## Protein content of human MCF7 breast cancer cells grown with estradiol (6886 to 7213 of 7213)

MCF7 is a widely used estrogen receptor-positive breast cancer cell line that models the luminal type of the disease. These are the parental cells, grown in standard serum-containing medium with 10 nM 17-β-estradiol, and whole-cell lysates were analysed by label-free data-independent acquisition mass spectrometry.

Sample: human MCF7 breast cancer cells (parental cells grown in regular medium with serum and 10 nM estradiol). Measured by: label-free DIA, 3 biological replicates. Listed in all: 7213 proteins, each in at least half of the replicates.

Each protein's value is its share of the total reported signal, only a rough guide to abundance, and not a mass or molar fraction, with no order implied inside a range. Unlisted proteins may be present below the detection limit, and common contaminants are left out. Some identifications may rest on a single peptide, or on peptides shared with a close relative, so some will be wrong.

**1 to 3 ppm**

| gene | accession | protein name |
| --- | --- | --- |
| ABHD17C | Q6PCB6 | Alpha/beta hydrolase domain-containing protein 17C |
| ACVR1 | Q04771 | Activin receptor type-1 |
| ADAM17 | P78536 | Disintegrin and metalloproteinase domain-containing protein 17 |
| ADCY3 | O60266 | Adenylate cyclase type 3 |
| AFAP1 | Q8N556 | Actin filament-associated protein 1 |
| AKAP12 | Q02952 | A-kinase anchor protein 12 |
| AR | P10275 | Androgen receptor |
| ARHGAP18 | Q8N392 | Rho GTPase-activating protein 18 |
| ARHGEF4 | A0A087X0P1 | Rho guanine nucleotide exchange factor 4 |
| ARMC7 | Q9H6L4 | Armadillo repeat-containing protein 7 |
| ATM | Q13315 | Serine-protein kinase ATM |
| ATP11B | Q9Y2G3 | Phospholipid-transporting ATPase IF |
| BBS2 | Q9BXC9 | BBSome complex member BBS2 |
| BCL7A | Q4VC05 | B-cell CLL/lymphoma 7 protein family member A |
| BICDL2 | A1A5D9 | BICD family-like cargo adapter 2 |
| BNIP3L | O60238 | BCL2/adenovirus E1B 19 kDa protein-interacting protein 3-like |
| BRCA1 | P38398 | Breast cancer type 1 susceptibility protein |
| C11orf52 | Q96A22 | Uncharacterized protein C11orf52 |
| C1orf43 | Q9BWL3 | Protein C1orf43 |
| C22orf39 | Q6P5X5 | Synaptic plasticity regulator PANTS |
| C2CD2 | Q9Y426 | C2 domain-containing protein 2 |
| CCDC149 | Q6ZUS6 | Coiled-coil domain-containing protein 149 |
| CCNL2 | Q96S94 | Cyclin-L2 |
| CDH3 | P22223 | Cadherin-3 |
| CDK5RAP2 | Q96SN8 | CDK5 regulatory subunit-associated protein 2 |
| CENPM | Q9NSP4 | Centromere protein M |
| CENPO | Q9BU64 | Centromere protein O |
| CES2 | O00748 | Cocaine esterase |
| CFAP418 | Q96NL8 | Cilia- and flagella-associated protein 418 |
| CHD7 | Q9P2D1 | Chromodomain-helicase-DNA-binding protein 7 |
| CHN1 | P15882 | N-chimaerin |
| CLYBL | Q8N0X4 | Citramalyl-CoA lyase, mitochondrial |
| COA8 | Q96IL0 | Cytochrome c oxidase assembly factor 8 |
| CORO2A | Q92828 | Coronin-2A |
| CPAP | Q9HC77 | Centrosomal P4.1-associated protein |
| CPS1 | P31327 | Carbamoyl-phosphate synthase [ammonia], mitochondrial |
| CRACR2A | Q9BSW2 | EF-hand calcium-binding domain-containing protein 4B |
| CRACR2B | Q8N4Y2 | EF-hand calcium-binding domain-containing protein 4A |
| CT45A10/CT45A8/CT45A9/… | P0DMU9 | Cancer/testis antigen family 45 member A10 |
| CTIF | O43310 | CBP80/20-dependent translation initiation factor |
| CXADR | P78310 | Coxsackievirus and adenovirus receptor |
| CYP2J2 | P51589 | Cytochrome P450 2J2 |
| DALRD3 | Q5D0E6 | DALR anticodon-binding domain-containing protein 3 |
| DMXL1 | Q9Y485 | DmX-like protein 1 |
| DOK7 | Q18PE1 | Protein Dok-7 |
| E2F3 | O00716 | Transcription factor E2F3 |
| E4F1 | Q66K89 | Transcription factor E4F1 |
| EFNB2 | P52799 | Ephrin-B2 |
| EGR3 | Q06889 | Early growth response protein 3 |
| EOLA1/EOLA2 | Q8TE69 | Protein EOLA1 |
| ERCC5 | P28715 | DNA excision repair protein ERCC-5 |
| ETV3 | P41162 | ETS translocation variant 3 |
| FAM210B | Q96KR6 | Protein FAM210B, mitochondrial |
| FAM89A | Q96GI7 | Protein FAM89A |
| FARP1 | Q9Y4F1 | FERM, ARHGEF and pleckstrin domain-containing protein 1 |
| FBH1 | Q8NFZ0 | F-box DNA helicase 1 |
| FBXO2 | Q9UK22 | F-box only protein 2 |
| FBXW8 | Q8N3Y1 | F-box/WD repeat-containing protein 8 |
| FGGY | Q96C11 | FGGY carbohydrate kinase domain-containing protein |
| FTL | P02792 | Ferritin light chain |
| GGT7 | Q9UJ14 | Glutathione hydrolase 7 |
| GLYATL1 | Q969I3 | Glycine N-acyltransferase-like protein 1 |
| GRB7 | Q14451 | Growth factor receptor-bound protein 7 |
| GRHL3 | Q8TE85 | Grainyhead-like protein 3 homolog |
| GRK3 | P35626 | G protein-coupled receptor kinase 3 |
| GRTP1 | Q5TC63 | Growth hormone-regulated TBC protein 1 |
| GTF2IRD1 | Q9UHL9 | General transcription factor II-I repeat domain-containing protein 1 |
| HNRNPA1L2 | Q32P51 | Heterogeneous nuclear ribonucleoprotein A1-like 2 |
| ICAM1 | P05362 | Intercellular adhesion molecule 1 |
| IDNK | Q5T6J7 | Probable gluconokinase |
| IFIT1 | P09914 | Antiviral innate immune response effector IFIT1 |
| INPP1 | P49441 | Inositol polyphosphate 1-phosphatase |
| ITPKB | P27987 | Inositol-trisphosphate 3-kinase B |
| ITPR2 | Q14571 | Inositol 1,4,5-trisphosphate-gated calcium channel ITPR2 |
| JADE3 | Q92613 | Protein Jade-3 |
| KIF13A | Q9H1H9 | Kinesin-like protein KIF13A |
| KRT20 | P35900 | Keratin, type I cytoskeletal 20 |
| LCP1 | P13796 | Plastin-2 |
| LEPROTL1 | O95214 | Leptin receptor overlapping transcript-like 1 |
| LETMD1 | Q6P1Q0 | LETM1 domain-containing protein 1 |
| LPGAT1 | Q92604 | Acyl-CoA:lysophosphatidylglycerol acyltransferase 1 |
| LRATD1 | Q96KN4 | Protein LRATD1 |
| LRMDA | A0A087WWI0 | Leucine-rich melanocyte differentiation-associated protein |
| LRRC45 | Q96CN5 | Leucine-rich repeat-containing protein 45 |
| LZTS2 | Q9BRK4 | Leucine zipper putative tumor suppressor 2 |
| MAP1B | P46821 | Microtubule-associated protein 1B |
| MAPK12 | P53778 | Mitogen-activated protein kinase 12 |
| MBNL2 | Q5VZF2 | Muscleblind-like protein 2 |
| MED7 | O43513 | Mediator of RNA polymerase II transcription subunit 7 |
| MICAL1 | Q8TDZ2 | [F-actin]-monooxygenase MICAL1 |
| MID1IP1 | Q9NPA3 | Mid1-interacting protein 1 |
| MIER3 | Q7Z3K6 | Mesoderm induction early response protein 3 |
| MIGA1 | Q8NAN2 | Mitoguardin 1 |
| MINK1 | Q8N4C8 | Misshapen-like kinase 1 |
| MIS18BP1 | Q6P0N0 | Mis18-binding protein 1 |
| MME | P08473 | Neprilysin |
| MTERF1 | Q99551 | Transcription termination factor 1, mitochondrial |
| NCOA7 | Q8NI08 | Nuclear receptor coactivator 7 |
| NCS1 | P62166 | Neuronal calcium sensor 1 |
| NEXN | Q0ZGT2 | Nexilin |
| NR1H2 | P55055 | Oxysterols receptor LXR-beta |
| NUDT7 | P0C024 | Peroxisomal coenzyme A diphosphatase NUDT7 |
| OBSL1 | O75147 | Obscurin-like protein 1 |
| OSCP1 | Q8WVF1 | Protein OSCP1 |
| PDE5A | O76074 | cGMP-specific 3',5'-cyclic phosphodiesterase |
| PHF1 | O43189 | PHD finger protein 1 |
| POGLUT2 | Q6UW63 | Protein O-glucosyltransferase 2 |
| PPP3R1 | P63098 | Calcineurin subunit B type 1 |
| PROM2 | Q8N271 | Prominin-2 |
| PRRT3 | Q5FWE3 | Proline-rich transmembrane protein 3 |
| PUS10 | Q3MIT2 | tRNA pseudouridine synthase Pus10 |
| RASEF | Q8IZ41 | Ras and EF-hand domain-containing protein |
| RBL2 | Q08999 | Retinoblastoma-like protein 2 |
| RETREG1 | Q9H6L5 | Reticulophagy regulator 1 |
| RLIM | Q9NVW2 | E3 ubiquitin-protein ligase RLIM |
| RNF10 | Q8N5U6 | E3 ubiquitin-protein ligase RNF10 |
| RNF216 | Q9NWF9 | E3 ubiquitin-protein ligase RNF216 |
| RSAD1 | Q9HA92 | Radical S-adenosyl methionine domain-containing protein 1, mitochondrial |
| SCUBE1/SCUBE2 | Q8IWY4 | Signal peptide, CUB and EGF-like domain-containing protein 1 |
| SELENOH | Q8IZQ5 | Selenoprotein H |
| SENP6 | Q9GZR1 | Sentrin-specific protease 6 |
| SEPTIN10 | Q9P0V9 | Septin-10 |
| SERGEF | Q9UGK8 | Secretion-regulating guanine nucleotide exchange factor |
| SFR1 | Q86XK3 | Swi5-dependent recombination DNA repair protein 1 homolog |
| SHARPIN | Q9H0F6 | Sharpin |
| SIAH2 | O43255 | E3 ubiquitin-protein ligase SIAH2 |
| SIN3B | O75182 | Paired amphipathic helix protein Sin3b |
| SIPA1L2 | Q9P2F8 | Signal-induced proliferation-associated 1-like protein 2 |
| SLC16A7 | O60669 | Monocarboxylate transporter 2 |
| SLC25A17 | O43808 | Peroxisomal membrane protein PMP34 |
| SLC25A39 | Q9BZJ4 | Mitochondrial glutathione transporter SLC25A39 |
| SLC31A1 | O15431 | High affinity copper uptake protein 1 |
| SLC7A11 | Q9UPY5 | Cystine/glutamate transporter |
| SMIM8 | Q96KF7 | Small integral membrane protein 8 |
| SOWAHC | Q53LP3 | Ankyrin repeat domain-containing protein SOWAHC |
| SOX13 | Q9UN79 | Transcription factor SOX-13 |
| SREBF1 | P36956 | Sterol regulatory element-binding protein 1 |
| SSBP2 | P81877 | Single-stranded DNA-binding protein 2 |
| ST3GAL1 | Q11201 | CMP-N-acetylneuraminate-beta-galactosamide-alpha-2,3-sialyltransferase 1 |
| ST3GAL4 | Q11206 | CMP-N-acetylneuraminate-beta-galactosamide-alpha-2,3-sialyltransferase 4 |
| STK16 | O75716 | Serine/threonine-protein kinase 16 |
| SYK | P43405 | Tyrosine-protein kinase SYK |
| SYNJ2 | O15056 | Synaptojanin-2 |
| TGM2 | P21980 | Protein-glutamine gamma-glutamyltransferase 2 |
| THAP4 | Q8WY91 | Peroxynitrite isomerase THAP4 |
| TMEM135 | Q86UB9 | Transmembrane protein 135 |
| TMEM181 | Q9P2C4 | Transmembrane protein 181 |
| TNRC6A | Q8NDV7 | Trinucleotide repeat-containing gene 6A protein |
| TOB2 | Q14106 | Protein Tob2 |
| TRAPPC14 | Q8WVR3 | Trafficking protein particle complex subunit 14 |
| TRIT1 | Q9H3H1 | tRNA dimethylallyltransferase |
| TSPAN3 | O60637 | Tetraspanin-3 |
| TTC12 | Q9H892 | Tetratricopeptide repeat protein 12 |
| TTC17 | Q96AE7 | Tetratricopeptide repeat protein 17 |
| TTF1 | Q15361 | Transcription termination factor 1 |
| TUBGCP5 | Q96RT8 | Gamma-tubulin complex component 5 |
| UBXN8 | O00124 | UBX domain-containing protein 8 |
| USP30 | Q70CQ3 | Ubiquitin carboxyl-terminal hydrolase 30 |
| WRAP73 | Q9P2S5 | WD repeat-containing protein WRAP73 |
| ZFYVE26 | Q68DK2 | Zinc finger FYVE domain-containing protein 26 |
| ZNF280C | Q8ND82 | Zinc finger protein 280C |
| ZNF3 | P17036 | Zinc finger protein 3 |
| ZNF451 | Q9Y4E5 | E3 SUMO-protein ligase ZNF451 |
| ZNF865 | P0CJ78 | Zinc finger protein 865 |
| ZXDA/ZXDB/ZXDC | P98168 | Zinc finger X-linked protein ZXDA |

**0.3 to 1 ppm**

| gene | accession | name |
| --- | --- | --- |
| ACKR3 | P25106 | Atypical chemokine receptor 3 |
| ACSL4 | O60488 | Long-chain-fatty-acid--CoA ligase 4 |
| AGPAT1 | Q99943 | 1-acyl-sn-glycerol-3-phosphate acyltransferase alpha |
| AGTPBP1 | Q9UPW5 | Cytosolic carboxypeptidase 1 |
| AKAP5 | P24588 | A-kinase anchor protein 5 |
| AKR1C2 | P52895 | Aldo-keto reductase family 1 member C2 |
| ANKIB1 | Q9P2G1 | Ankyrin repeat and IBR domain-containing protein 1 |
| ANTXR2 | P58335 | Anthrax toxin receptor 2 |
| APOD | P05090 | Apolipoprotein D |
| ARHGEF6 | Q15052 | Rho guanine nucleotide exchange factor 6 |
| ARNT2 | Q9HBZ2 | Aryl hydrocarbon receptor nuclear translocator 2 |
| ARSA | P15289 | Arylsulfatase A |
| ASB9 | Q96DX5 | Ankyrin repeat and SOCS box protein 9 |
| BAMBI | Q13145 | BMP and activin membrane-bound inhibitor homolog |
| BBC3 | Q9BXH1 | Bcl-2-binding component 3, isoforms 1/2 |
| BOK | Q9UMX3 | Bcl-2-related ovarian killer protein |
| C18orf21 | Q32NC0 | UPF0711 protein C18orf21 |
| CAPN5 | O15484 | Calpain-5 |
| CCDC28A | Q8IWP9 | Coiled-coil domain-containing protein 28A |
| CDCA7L | Q96GN5 | Cell division cycle-associated 7-like protein |
| CDK6 | Q00534 | Cyclin-dependent kinase 6 |
| CDKN2A/CDKN2B | P42771 | Cyclin-dependent kinase inhibitor 2A |
| CEACAM5/CEACAM1/CEACAM8 | P06731 | Cell adhesion molecule CEACAM5 |
| CENPA | P49450 | Histone H3-like centromeric protein A |
| CIB1 | Q99828 | Calcium and integrin-binding protein 1 |
| CLIP2 | Q9UDT6 | CAP-Gly domain-containing linker protein 2 |
| CPE | P16870 | Carboxypeptidase E |
| CRAT | P43155 | Carnitine O-acetyltransferase |
| CROT | Q9UKG9 | Peroxisomal carnitine O-octanoyltransferase |
| CXCR4 | P61073 | C-X-C chemokine receptor type 4 |
| CYSRT1 | A8MQ03 | Cysteine-rich tail protein 1 |
| DEPTOR | Q8TB45 | DEP domain-containing mTOR-interacting protein |
| EP400P1 | Q6ZTU2 | Putative EP400-like protein |
| FAM114A1 | Q8IWE2 | Protein NOXP20 |
| FAM20C | Q8IXL6 | Extracellular serine/threonine protein kinase FAM20C |
| FAM89B | Q8N5H3 | Leucine repeat adapter protein 25 |
| GABPB1 | Q06547 | GA-binding protein subunit beta-1 |
| GCNT1 | Q02742 | Beta-1,3-galactosyl-O-glycosyl-glycoprotein beta-1,6-N-acetylglucosaminyltransferase |
| GUCY1B1 | Q02153 | Guanylate cyclase soluble subunit beta-1 |
| HACD1 | B0YJ81 | Very-long-chain (3R)-3-hydroxyacyl-CoA dehydratase 1 |
| HERPUD1 | Q15011 | Homocysteine-responsive endoplasmic reticulum-resident ubiquitin-like domain member 1 protein |
| HIPK1 | Q86Z02 | Homeodomain-interacting protein kinase 1 |
| IFT80 | Q9P2H3 | Intraflagellar transport protein 80 homolog |
| IL1R1 | P14778 | Interleukin-1 receptor type 1 |
| JMJD7 | P0C870 | Bifunctional peptidase and (3S)-lysyl hydroxylase JMJD7 |
| KIFC3 | Q9BVG8 | Kinesin-like protein KIFC3 |
| KSR1 | Q8IVT5 | Kinase suppressor of Ras 1 |
| MAP9 | Q49MG5 | Microtubule-associated protein 9 |
| MBOAT2 | Q6ZWT7 | Membrane-bound glycerophospholipid O-acyltransferase 2 |
| MCF2L | O15068 | Guanine nucleotide exchange factor DBS |
| MDM2 | Q00987 | E3 ubiquitin-protein ligase Mdm2 |
| MID1 | O15344 | E3 ubiquitin-protein ligase Midline-1 |
| MID2 | Q9UJV3 | Probable E3 ubiquitin-protein ligase MID2 |
| MOCOS | Q96EN8 | Molybdenum cofactor sulfurase |
| MON1A | Q86VX9 | Vacuolar fusion protein MON1 homolog A |
| MPDZ | O75970 | Multiple PDZ domain protein |
| MROH6 | A6NGR9 | Maestro heat-like repeat-containing protein family member 6 |
| MT1F | P04733 | Metallothionein-1F |
| MTFR2 | Q6P444 | Mitochondrial fission regulator 2 |
| MTMR10 | Q9NXD2 | Myotubularin-related protein 10 |
| MYO9A | B2RTY4 | Unconventional myosin-IXa |
| N4BP1 | O75113 | NEDD4-binding protein 1 |
| NEXMIF | Q5QGS0 | Neurite extension and migration factor |
| NFAT5 | O94916 | Nuclear factor of activated T-cells 5 |
| NPNT | Q6UXI9 | Nephronectin |
| NRIP1 | P48552 | Nuclear receptor-interacting protein 1 |
| OFD1 | O75665 | Centriole and centriolar satellite protein OFD1 |
| OGFRL1 | Q5TC84 | Opioid growth factor receptor-like protein 1 |
| OVOL2 | Q9BRP0 | Transcription factor Ovo-like 2 |
| PCDH1 | Q08174 | Protocadherin-1 |
| PCDH7 | O60245 | Protocadherin-7 |
| PCTP | Q9UKL6 | Phosphatidylcholine transfer protein |
| PDE8A | O60658 | High affinity cAMP-specific and IBMX-insensitive 3',5'-cyclic phosphodiesterase 8A |
| PEX26 | Q7Z412 | Peroxisome assembly protein 26 |
| PGM2L1 | Q6PCE3 | Glucose 1,6-bisphosphate synthase |
| PLIN5 | Q00G26 | Perilipin-5 |
| PODXL | O00592 | Podocalyxin |
| POMGNT2 | Q8NAT1 | Protein O-linked-mannose beta-1,4-N-acetylglucosaminyltransferase 2 |
| PPP1R2/PPP1R2B | P41236 | Protein phosphatase inhibitor 2 |
| PRKD1 | Q15139 | Serine/threonine-protein kinase D1 |
| PUS7L | Q9H0K6 | Pseudouridylate synthase PUS7L |
| RAB31 | Q13636 | Ras-related protein Rab-31 |
| RESF1 | Q9HCM1 | Retroelement silencing factor 1 |
| REXO1 | Q8N1G1 | RNA exonuclease 1 homolog |
| RFTN1 | Q14699 | Raftlin |
| RIOK3 | O14730 | Serine/threonine-protein kinase RIO3 |
| RIT1 | Q92963 | GTP-binding protein Rit1 |
| RNASE4 | P34096 | Ribonuclease 4 |
| RPS6KA6 | Q9UK32 | Ribosomal protein S6 kinase alpha-6 |
| RSPRY1 | Q96DX4 | RING finger and SPRY domain-containing protein 1 |
| RWDD2A | Q9UIY3 | RWD domain-containing protein 2A |
| S100P | P25815 | Protein S100-P |
| SENP1 | Q9P0U3 | Sentrin-specific protease 1 |
| SETD5 | Q9C0A6 | Histone-lysine N-methyltransferase SETD5 |
| SHANK2 | C9JFP8 | SH3 and multiple ankyrin repeat domains protein 2 |
| SLC2A6 | Q9UGQ3 | Solute carrier family 2, facilitated glucose transporter member 6 |
| SLC43A2 | Q8N370 | Large neutral amino acids transporter small subunit 4 |
| SLC66A2 | Q8N2U9 | Solute carrier family 66 member 2 |
| SLX4IP | Q5VYV7 | Protein SLX4IP |
| SNX16 | P57768 | Sorting nexin-16 |
| SRGAP3 | O43295 | SLIT-ROBO Rho GTPase-activating protein 3 |
| ST6GALNAC2 | Q9UJ37 | Alpha-N-acetylgalactosaminide alpha-2,6-sialyltransferase 2 |
| STC2 | O76061 | Stanniocalcin-2 |
| STK17B | O94768 | Serine/threonine-protein kinase 17B |
| STON1 | Q9Y6Q2 | Stonin-1 |
| SZT2 | Q5T011 | KICSTOR complex protein SZT2 |
| TAP1 | Q03518 | Antigen peptide transporter 1 |
| TATDN2 | Q93075 | 3'-5' RNA nuclease TATDN2 |
| TAX1BP1 | Q86VP1 | Tax1-binding protein 1 |
| TCF12 | Q99081 | Transcription factor 12 |
| TESK2 | Q96S53 | Dual specificity testis-specific protein kinase 2 |
| TFPI | P10646 | Tissue factor pathway inhibitor |
| TGFB1I1 | O43294 | Transforming growth factor beta-1-induced transcript 1 protein |
| TNFAIP8L3 | Q5GJ75 | Tumor necrosis factor alpha-induced protein 8-like protein 3 |
| TPK1 | Q9H3S4 | Thiamine pyrophosphokinase 1 |
| TPM4 | P67936 | Tropomyosin alpha-4 chain |
| TRIM59-IFT80 | H3BRJ5 | Tripartite motif-containing protein 59 |
| TSPAN1 | O60635 | Tetraspanin-1 |
| UPK2 | O00526 | Uroplakin-2 |
| VIL1 | P09327 | Villin-1 |
| VWA1 | Q6PCB0 | von Willebrand factor A domain-containing protein 1 |
| WDR62 | O43379 | WD repeat-containing protein 62 |
| WNK2 | Q9Y3S1 | Serine/threonine-protein kinase WNK2 |
| ZBTB14 | O43829 | Zinc finger and BTB domain-containing protein 14 |
| ZCCHC7 | Q8N3Z6 | Zinc finger CCHC domain-containing protein 7 |
| ZKSCAN3 | Q9BRR0 | Zinc finger protein with KRAB and SCAN domains 3 |
| ZNF154 | Q13106 | Zinc finger protein 154 |
| ZNF219 | Q9P2Y4 | Zinc finger protein 219 |
| ZNF317 | Q96PQ6 | Zinc finger protein 317 |
| ZNF516 | Q92618 | Zinc finger protein 516 |
| ZNF692 | Q9BU19 | Zinc finger protein 692 |
| ZNF746 | Q6NUN9 | Zinc finger protein 746 |
| ZNF883/ZNF614 | P0CG24 | Zinc finger protein 883 |

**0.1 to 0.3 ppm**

| symbol | accession | protein |
| --- | --- | --- |
| ANKRD22 | Q5VYY1 | Ankyrin repeat domain-containing protein 22 |
| CARD14 | Q9BXL6 | Caspase recruitment domain-containing protein 14 |
| CHML | P26374 | Rab proteins geranylgeranyltransferase component A 2 |
| DGLUCY | Q7Z3D6 | D-glutamate cyclase, mitochondrial |
| FBXL16 | Q8N461 | F-box/LRR-repeat protein 16 |
| FRS2 | Q8WU20 | Fibroblast growth factor receptor substrate 2 |
| MYLK | Q15746 | Myosin light chain kinase, smooth muscle |
| MYO10 | Q9HD67 | Unconventional myosin-X |
| NPTXR | O95502 | Neuronal pentraxin receptor |
| PAGR1 | Q9BTK6 | PAXIP1-associated glutamate-rich protein 1 |
| PFKFB3 | Q16875 | 6-phosphofructo-2-kinase/fructose-2,6-bisphosphatase 3 |
| PKN3 | Q6P5Z2 | Serine/threonine-protein kinase N3 |
| RGS6 | P49758 | Regulator of G-protein signaling 6 |
| SCAND1 | P57086 | SCAN domain-containing protein 1 |
| SELENOM | Q8WWX9 | Selenoprotein M |
| ST7 | Q9NRC1 | Suppressor of tumorigenicity 7 protein |
| TYMP | P19971 | Thymidine phosphorylase |
| VGF | O15240 | Neurosecretory protein VGF |
| VPS35L | Q7Z3J2 | VPS35 endosomal protein-sorting factor-like |
| VWDE | Q8N2E2 | von Willebrand factor D and EGF domain-containing protein |
| ZBTB17 | Q13105 | Zinc finger and BTB domain-containing protein 17 |
| ZNF114 | Q8NC26 | Zinc finger protein 114 |
| ZNF8 | P17098 | Zinc finger protein 8 |

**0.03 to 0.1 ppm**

| gene | protein id | protein |
| --- | --- | --- |
| FOLH1/FOLH1B | Q04609 | Glutamate carboxypeptidase 2 |
| NUPR1 | O60356 | Nuclear protein 1 |
| RGPD1/RGPD2 | P0DJD0 | RANBP2-like and GRIP domain-containing protein 1 |

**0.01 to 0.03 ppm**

| gene name | accession | description |
| --- | --- | --- |
| PHLDA1 | Q8WV24 | Pleckstrin homology-like domain family A member 1 |

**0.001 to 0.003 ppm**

| gene | protein id | name |
| --- | --- | --- |
| TAF13 | Q15543 | Transcription initiation factor TFIID subunit 13 |

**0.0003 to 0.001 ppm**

| gene | accession | protein |
| --- | --- | --- |
| NPY1R | P25929 | Neuropeptide Y receptor type 1 |
| SPANXD/SPANXB1/SPANXA1/… | Q9BXN6 | Sperm protein associated with the nucleus on the X chromosome D |